== Homo sapiens ADAM23 (Disintegrin and metalloproteinase domain-containing protein 23) [O75077] ==

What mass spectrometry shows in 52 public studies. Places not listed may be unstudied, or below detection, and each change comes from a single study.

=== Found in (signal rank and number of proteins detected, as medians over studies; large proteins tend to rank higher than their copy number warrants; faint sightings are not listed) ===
sensorimotor cortex: #650 of 3200 (1 study)
parietal cortex: #740 of 3700 (1 study)
temporal cortex: #920 of 4800 (2 studies, 900 to 950)
occipital cortex: #830 of 3800 (1 study)
substantia nigra: #1000 of 4800 (3 studies, 860 to 1200)
middle temporal gyrus: #910 of 3200 (1 study)
cerebral cortex: #1200 of 5500 (5 studies, 750 to 1700)
brain parenchyma: #390 of 570 (1 study)
white matter: #990 of 3100 (4 studies, 170 to 1300)
motor cortex: #1000 of 3000 (1 study)
cerebrospinal fluid: #690 of 1300 (5 studies, 480 to 810)
prefrontal cortex: #1800 of 8500 (1 study)
frontal cortex: #1200 of 3900 (4 studies, 970 to 1700)
UPMM2 cells: #1100 of 3000 (1 study)
entorhinal cortex: #1500 of 4800 (1 study)
hippocampus: #1500 of 4100 (4 studies, 1000 to 2000)
perirhinal cortex: #1800 of 4900 (1 study)
temporal lobe: #1600 of 3800 (1 study)
CA1 region of hippocampus: #1900 of 5300 (1 study)
UPMM3 cells: #1500 of 3200 (1 study)
brainstem: #1700 of 4000 (1 study)
premotor cortex: #1800 of 3700 (1 study)
cerebellum: #1900 of 3800 (3 studies, 1800 to 2600)
Purkinje cells: #1900 of 3400 (1 study)
dorsolateral prefrontal cortex: #1700 of 2800 (1 study)
brain: #2200 of 4500 (4 studies, 1100 to 3800)
heart: #2800 of 4400 (1 study)
iPSC-derived endothelial cells: #3600 of 6700 (1 study)
WM239A cells: #3900 of 7200 (1 study)
dentate gyrus: #3300 of 4900 (1 study)
MEL202 R625G-DEG cells: #4500 of 7900 (1 study)
midbrain organoids: #4400 of 6300 (1 study)
COR-L24 cells: #5500 of 8500 (1 study)
lentoid bodies: #5700 of 8700 (1 study)
SK-MEL-28 cells: #7100 of 11000 (1 study)

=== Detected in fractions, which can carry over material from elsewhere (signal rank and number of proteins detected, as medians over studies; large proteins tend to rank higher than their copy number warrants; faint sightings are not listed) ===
brain white matter, myelin: #120 of 4600 (1 study)
angular gyrus, Sarkosyl-soluble fraction: #590 of 4000 (1 study)
white matter, extracellular vesicles: #750 of 3500 (1 study)
angular gyrus, sarkosyl-insoluble fraction: #1300 of 7500 (1 study)

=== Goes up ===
10-week cortical organoids differentiated from human induced pluripotent stem cells vs human induced pluripotent stem cells (UCLiOO017-A-1 line) | cortical organoids (IDMA medium) vs undifferentiated iPSCs | quantified only in IDMA organoid (n=3)
human HT-1080 fibrosarcoma cells | RSL3 vs vehicle (DMSO) | 1.5× (n=3)
human hiPSC-derived Ngn2-induced neurons vs human hiPSCs | Ngn2-induced neurons (18 days) vs hiPSCs | quantified only in iN neurons (n=2)
human iPSC-derived endothelial cells vs human induced pluripotent stem cells | iPSC-derived endothelial cells (day 21) vs undifferentiated iPSCs | quantified only in iEC (n=3)

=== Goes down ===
cerebrospinal fluid from human patients | subarachnoid hemorrhage vs control | 1.9× (n=4)
human HEK cells with inducible His-tagged SPG7 | doxycycline-induced SPG7 E409Q vs uninduced (DMSO) | 1.7× (n=5)
laser-microdissected grey matter of temporal cortex from human post-mortem brain | semantic dementia vs non-demented controls | 1.9× (n=22)

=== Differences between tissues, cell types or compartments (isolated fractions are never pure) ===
cortical brain tissue of healthy adult humans | isolated cerebral vessels vs bulk cortical tissue | 12× lower (n=4)